**Mouse liver polar metabolites at ZT11 after daytime versus nighttime restricted feeding (HILIC negative mode)**

Male C57BL/6 mice were fed only during the light phase (ZT0-12) or only during the dark phase (ZT12-24) for three weeks, and livers were taken at ZT11, just before lights off. At this time the day-fed mice are finishing their feeding window, while the normally fed night-fed mice have been without food through the light phase. The study asks how feeding time affects the hexosamine biosynthetic pathway that supplies UDP-GlcNAc for O-GlcNAcylation.

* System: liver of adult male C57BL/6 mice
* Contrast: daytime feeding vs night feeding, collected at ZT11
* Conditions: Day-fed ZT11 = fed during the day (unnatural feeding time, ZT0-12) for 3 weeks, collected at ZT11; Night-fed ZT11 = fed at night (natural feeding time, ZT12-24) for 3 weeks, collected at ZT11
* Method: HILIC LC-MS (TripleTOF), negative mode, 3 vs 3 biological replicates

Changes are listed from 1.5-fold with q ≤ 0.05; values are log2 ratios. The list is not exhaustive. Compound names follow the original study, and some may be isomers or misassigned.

Of 53 compounds tested, 7 were higher and 7 lower in “Day-fed ZT11” than in “Night-fed ZT11”.

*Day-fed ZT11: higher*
Erythronolactone: +4.3, 3/3 agree; Phenylpyruvic acid: +3.7, 3/3 agree; Glutaric acid: +1.9, 3/3 agree; Propionic acid: +1.1, 3/3 agree; Glutathione: +0.9, 3/3 agree; N-Methylalanine: +0.8, 3/3 agree; Indoxyl sulfate: +0.7, 3/3 agree.

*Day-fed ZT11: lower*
Docosahexaenoic acid: -3.2, 3/3 agree; Linoleic acid: -2.5, 3/3 agree; IMP: -2.2, 3/3 agree; UDP-galactose: -2.1, 3/3 agree; Pyruvic acid: -1.3, 3/3 agree; Adenylosuccinic acid: -0.9, 3/3 agree; Ribose 5-phosphate: -0.9, 3/3 agree.

Free polyunsaturated fatty acids, docosahexaenoic and linoleic acid, are much lower in the just-fed day-fed livers. This fits the higher fatty-acid release from fat stores during the fast that the night-fed mice have just gone through. Reduced glutathione is higher in the fed day-fed livers, while IMP and UDP-galactose are lower.